Sus scrofa QTRT1, Queuine tRNA-ribosyltransferase catalytic subunit 1

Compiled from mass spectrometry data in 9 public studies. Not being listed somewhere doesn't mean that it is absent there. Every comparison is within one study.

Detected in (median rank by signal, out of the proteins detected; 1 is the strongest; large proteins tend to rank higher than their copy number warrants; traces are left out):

pancreas: #1800 of 6500 (2 studies, 1400 to 2300)
granulosa cells: #2400 of 4300 (1 study)
pituitary gland: #3300 of 6400 (1 study)
pancreatic ductal organoids: #3700 of 8300 (1 study)
liver: #3200 of 5600 (1 study)
longissimus dorsi muscle: #3300 of 5100 (1 study)
lung: #3800 of 6100 (1 study)
anterior pituitary cells: #4100 of 6400 (1 study)